Immunoglobulin heavy variable 5-6 (Ighv5-6) in Mus musculus

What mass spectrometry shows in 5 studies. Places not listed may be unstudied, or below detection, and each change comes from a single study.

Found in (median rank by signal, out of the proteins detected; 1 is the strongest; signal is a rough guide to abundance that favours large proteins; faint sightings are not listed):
blood serum — rank 210 of 660 (2 studies, 180 to 240)
thoracic aorta — rank 1500 of 7900 (1 study)

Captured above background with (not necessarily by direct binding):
anti-TPR IP vs control rabbit serum IP — immunoprecipitates from wild-type E16.5 foetal testes of mice — 3.5x (n=3)
anti-α5 IP vs anti-Gria2/3 control IP — immunoprecipitates from mouse hippocampus extract — 2.5x (n=4)